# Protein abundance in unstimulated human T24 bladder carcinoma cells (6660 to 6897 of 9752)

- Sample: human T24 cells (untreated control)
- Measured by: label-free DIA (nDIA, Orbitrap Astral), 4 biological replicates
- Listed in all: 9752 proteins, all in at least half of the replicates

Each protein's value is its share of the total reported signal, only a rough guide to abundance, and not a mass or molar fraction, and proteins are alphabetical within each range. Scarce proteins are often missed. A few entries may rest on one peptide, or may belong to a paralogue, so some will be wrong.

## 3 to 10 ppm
- ADCY3 Adenylate cyclase type 3
- AFF1 AF4/FMR2 family member 1
- AGPAT4 1-acyl-sn-glycerol-3-phosphate acyltransferase delta
- AKAP11 A-kinase anchor protein 11
- ALS2 Alsin
- AMPD3 AMP deaminase 3
- ANK1 Ankyrin-1
- ANKEF1 Ankyrin repeat and EF-hand domain-containing protein 1
- ANKRD12 Ankyrin repeat domain-containing protein 12
- ANKRD40 Ankyrin repeat domain-containing protein 40
- ANKRD44 Serine/threonine-protein phosphatase 6 regulatory ankyrin repeat subunit B
- APBA1 Amyloid-beta A4 precursor protein-binding family A member 1
- APOBEC3C DNA dC->dU-editing enzyme APOBEC-3C
- APOBEC3G DNA dC->dU-editing enzyme APOBEC-3G
- ARHGEF5 Rho guanine nucleotide exchange factor 5
- ARID5B AT-rich interactive domain-containing protein 5B
- ART4 Ecto-ADP-ribosyltransferase 4
- ATP11A Phospholipid-transporting ATPase IH
- BAP1 Ubiquitin carboxyl-terminal hydrolase BAP1
- BIRC5 Baculoviral IAP repeat-containing protein 5
- BRF1 Transcription factor IIIB 90 kDa subunit
- BTBD2 BTB/POZ domain-containing protein 2
- C1orf50 Uncharacterized protein C1orf50
- C2orf69 Mitochondrial protein C2orf69
- CA5B Carbonic anhydrase 5B, mitochondrial
- CABIN1 Calcineurin-binding protein cabin-1
- CABLES1 CDK5 and ABL1 enzyme substrate 1
- CACTIN Splicing factor Cactin
- CARD10 Caspase recruitment domain-containing protein 10
- CASP10 Caspase-10
- CBR4 3-oxoacyl-[acyl-carrier-protein] reductase
- CCDC18 Coiled-coil domain-containing protein 18
- CCP110 Centriolar coiled-coil protein of 110 kDa
- CDKN1B Cyclin-dependent kinase inhibitor 1B
- CDYL2 Chromodomain Y-like protein 2
- CEBPD CCAAT/enhancer-binding protein delta
- CELSR2 Cadherin EGF LAG seven-pass G-type receptor 2
- CENPM Centromere protein M
- CEP128 Centrosomal protein of 128 kDa
- CHD6 Chromodomain-helicase-DNA-binding protein 6
- CKS2 Cyclin-dependent kinases regulatory subunit 2
- CLCN5 H(+)/Cl(-) exchange transporter 5
- CLIC3 Chloride intracellular channel protein 3
- CMTM7 CKLF-like MARVEL transmembrane domain-containing protein 7
- COQ7 NADPH-dependent 3-demethoxyubiquinone 3-hydroxylase, mitochondrial
- COQ8B Atypical kinase COQ8B, mitochondrial
- CPTP Ceramide-1-phosphate transfer protein
- CREG1 Protein CREG1
- CSNK1G1 Casein kinase I isoform gamma-1
- CTDSP1 Carboxy-terminal domain RNA polymerase II polypeptide A small phosphatase 1
- CTF1 Cardiotrophin-1
- CYB561D2 Transmembrane reductase CYB561D2
- DCAF5 DDB1- and CUL4-associated factor 5
- DCAF6 DDB1- and CUL4-associated factor 6
- DENND1A DENN domain-containing protein 1A
- DENND4B DENN domain-containing protein 4B
- DGAT1 Diacylglycerol O-acyltransferase 1
- DNAH9 Dynein axonemal heavy chain 9
- DPAGT1 UDP-N-acetylglucosamine--dolichyl-phosphate N-acetylglucosaminephosphotransferase
- DPP8 Dipeptidyl peptidase 8
- EEF1AKMT2 EEF1A lysine methyltransferase 2
- EFCAB14 EF-hand calcium-binding domain-containing protein 14
- EFNB1 Ephrin-B1
- EMC9 ER membrane protein complex subunit 9
- ENPP4 Bis(5'-adenosyl)-triphosphatase ENPP4
- EPCAM Epithelial cell adhesion molecule
- EXOG Nuclease EXOG, mitochondrial
- EXT1 Exostosin-1
- FABP3 Fatty acid-binding protein, heart
- FADS2 Acyl-CoA 6-desaturase
- FAM117B Protein FAM117B
- FBH1 F-box DNA helicase 1
- FBRSL1 Fibrosin-1-like protein
- FBXL20 F-box/LRR-repeat protein 20
- FBXL6 F-box/LRR-repeat protein 6
- FBXO2 F-box only protein 2
- FBXO28 F-box only protein 28
- FGFR1 Fibroblast growth factor receptor 1
- FIRRM FIGNL1-interacting regulator of recombination and mitosis
- FKBPL FK506-binding protein-like
- GBP3 Guanylate-binding protein 3
- GNG11 Guanine nucleotide-binding protein G(I)/G(S)/G(O) subunit gamma-11
- GNPTG N-acetylglucosamine-1-phosphotransferase subunit gamma
- GPR179 Probable G-protein coupled receptor 179
- GSTM4 Glutathione S-transferase Mu 4
- GTPBP2 GTP-binding protein 2
- GUF1 Translation factor GUF1, mitochondrial
- GZF1 GDNF-inducible zinc finger protein 1
- HJURP Holliday junction recognition protein
- HMGN2 Non-histone chromosomal protein HMG-17
- IBTK Inhibitor of Bruton tyrosine kinase
- IFT140 Intraflagellar transport protein 140 homolog
- ILRUN Protein ILRUN
- INPP5A Inositol polyphosphate-5-phosphatase A
- INPP5B Type II inositol 1,4,5-trisphosphate 5-phosphatase
- IQSEC2 IQ motif and SEC7 domain-containing protein 2
- ITPR1 Inositol 1,4,5-trisphosphate-gated calcium channel ITPR1
- JPH2 Junctophilin-2
- JUN Transcription factor Jun
- KIF18B Kinesin-like protein KIF18B
- KLF16 Krueppel-like factor 16
- KMT2D Histone-lysine N-methyltransferase 2D
- KPTN KICSTOR complex protein kaptin
- LAPTM4B Lysosomal-associated transmembrane protein 4B
- LDB1 LIM domain-binding protein 1
- MAP2K5 Dual specificity mitogen-activated protein kinase kinase 5
- MAP2K6 Dual specificity mitogen-activated protein kinase kinase 6
- MAP2K7 Dual specificity mitogen-activated protein kinase kinase 7
- MAPRE3 Microtubule-associated protein RP/EB family member 3
- MARCHF6 E3 ubiquitin-protein ligase MARCHF6
- MARS2 Methionine--tRNA ligase, mitochondrial
- MBNL2 Muscleblind-like protein 2
- MELK Maternal embryonic leucine zipper kinase
- MFSD6 Major facilitator superfamily domain-containing protein 6
- MICALL2 MICAL-like protein 2
- MISP Mitotic interactor and substrate of PLK1
- MRPL32 Large ribosomal subunit protein bL32m
- MRPL52 Large ribosomal subunit protein mL52
- MSL3 MSL complex subunit 3
- MTRR Methionine synthase reductase
- NME2P1 Putative nucleoside diphosphate kinase
- NPHP3 Nephrocystin-3
- NR2C1 Nuclear receptor subfamily 2 group C member 1
- NXT1 NTF2-related export protein 1
- OIP5 Protein Mis18-beta
- OSBPL6 Oxysterol-binding protein-related protein 6
- PACS2 Phosphofurin acidic cluster sorting protein 2
- PAX6 Paired box protein Pax-6
- PCDHGC3 Protocadherin gamma-C3
- PCGF1 Polycomb group RING finger protein 1
- PCGF2 Polycomb group RING finger protein 2
- PCMTD2 Protein-L-isoaspartate O-methyltransferase domain-containing protein 2
- PFKFB3 6-phosphofructo-2-kinase/fructose-2,6-bisphosphatase 3
- PHACTR2 Phosphatase and actin regulator 2
- PHF1 PHD finger protein 1
- PHKA1 Phosphorylase b kinase regulatory subunit alpha, skeletal muscle isoform
- PHYH Phytanoyl-CoA dioxygenase, peroxisomal
- PICK1 PRKCA-binding protein
- PLCD1 1-phosphatidylinositol 4,5-bisphosphate phosphodiesterase delta-1
- PLD1 Phospholipase D1
- PNKD Probable thioesterase PNKD
- POC1A POC1 centriolar protein homolog A
- POLE2 DNA polymerase epsilon subunit 2
- POLK DNA polymerase kappa
- POM121 Nuclear envelope pore membrane protein POM 121
- POMGNT2 Protein O-linked-mannose beta-1,4-N-acetylglucosaminyltransferase 2
- POMK Protein O-mannose kinase
- PRKCE Protein kinase C epsilon type
- PRMT9 Protein arginine N-methyltransferase 9
- PRPF18 Pre-mRNA-splicing factor 18
- PRR12 Proline-rich protein 12
- PSTPIP2 Proline-serine-threonine phosphatase-interacting protein 2
- PTCD2 Pentatricopeptide repeat-containing protein 2, mitochondrial
- PTPN13 Tyrosine-protein phosphatase non-receptor type 13
- PTS 6-pyruvoyl tetrahydrobiopterin synthase
- PWWP2A PWWP domain-containing protein 2A
- R3HCC1 R3H and coiled-coil domain-containing protein 1
- RAD54B DNA repair and recombination protein RAD54B
- RAD54L2 Helicase ARIP4
- RBFA Putative ribosome-binding factor A, mitochondrial
- RC3H1 Roquin-1
- RDH10 Retinol dehydrogenase 10
- RFLNB Refilin-B
- RGCC Regulator of cell cycle RGCC
- RGL2 Ral guanine nucleotide dissociation stimulator-like 2
- RGL3 Ral guanine nucleotide dissociation stimulator-like 3
- RGMB Repulsive guidance molecule B
- RGP1 RAB6A-GEF complex partner protein 2
- RHBDD3 Rhomboid domain-containing protein 3
- RIOK3 Serine/threonine-protein kinase RIO3
- RLF Zinc finger protein Rlf
- RMDN2 Regulator of microtubule dynamics protein 2
- RNF113B RING finger protein 113B
- RNF170 E3 ubiquitin-protein ligase RNF170
- RTP4 Receptor-transporting protein 4
- SFT2D2 Vesicle transport protein SFT2B
- SH3BP2 SH3 domain-binding protein 2
- SIN3B Paired amphipathic helix protein Sin3b
- SKA3 Spindle and kinetochore-associated protein 3
- SLC26A2 Sulfate transporter
- SLC66A2 Solute carrier family 66 member 2
- SLC6A6 Sodium- and chloride-dependent taurine transporter
- SLC7A11 Cystine/glutamate transporter
- SLCO4A1 Solute carrier organic anion transporter family member 4A1
- SMG7 Nonsense-mediated mRNA decay factor SMG7
- SMUG1 Single-strand selective monofunctional uracil DNA glycosylase
- SNX25 Sorting nexin-25
- SOX9 Transcription factor SOX-9
- SP2 Transcription factor Sp2
- SPHK1 Sphingosine kinase 1
- SPIRE1 Protein spire homolog 1
- SPTBN4 Spectrin beta chain, non-erythrocytic 4
- STAP2 Signal-transducing adaptor protein 2
- STK17B Serine/threonine-protein kinase 17B
- STK32C Serine/threonine-protein kinase 32C
- STXBP4 Syntaxin-binding protein 4
- SUFU Suppressor of fused homolog
- TADA3 Transcriptional adapter 3
- TAF5L TAF5-like RNA polymerase II p300/CBP-associated factor-associated factor 65 kDa subunit 5L
- TANC2 Protein TANC2
- TAPBPL Tapasin-related protein
- TARBP1 tRNA (guanosine(18)-2'-O)-methyltransferase TARBP1
- TEFM Transcription elongation factor, mitochondrial
- TEP1 Telomerase protein component 1
- TLR3 Toll-like receptor 3
- TM7SF2 Delta(14)-sterol reductase TM7SF2
- TM7SF3 Transmembrane 7 superfamily member 3
- TMBIM1 Protein lifeguard 3
- TMCC3 Transmembrane and coiled-coil domain protein 3
- TMEM102 Transmembrane protein 102
- TMEM177 Transmembrane protein 177
- TMEM254 Transmembrane protein 254
- TMEM63A Mechanosensitive cation channel TMEM63A
- TNFRSF6B Tumor necrosis factor receptor superfamily member 6B
- TNS1 Tensin-1
- TSEN2 tRNA-splicing endonuclease subunit Sen2
- TSPAN3 Tetraspanin-3
- TTC21B Tetratricopeptide repeat protein 21B
- TTYH3 Protein tweety homolog 3
- TXNRD3 Thioredoxin reductase 3
- TYK2 Non-receptor tyrosine-protein kinase TYK2
- UBE2B Ubiquitin-conjugating enzyme E2 B
- UBE3B Ubiquitin-protein ligase E3B
- UBOX5 RING finger protein 37
- UCK1 Uridine-cytidine kinase 1
- ULBP3 UL16-binding protein 3
- UQCRH Cytochrome b-c1 complex subunit 6, mitochondrial
- USF2 Upstream stimulatory factor 2
- USP33 Ubiquitin carboxyl-terminal hydrolase 33
- WASHC2C WASH complex subunit 2C
- WDCP WD repeat and coiled-coil-containing protein
- ZBTB40 Zinc finger and BTB domain-containing protein 40
- ZNF106 Zinc finger protein 106
- ZNF24 Zinc finger protein 24
- ZNF362 Zinc finger protein 362
- ZNF48 Zinc finger protein 48
- ZNF532 Zinc finger protein 532
- ZNF691 Zinc finger protein 691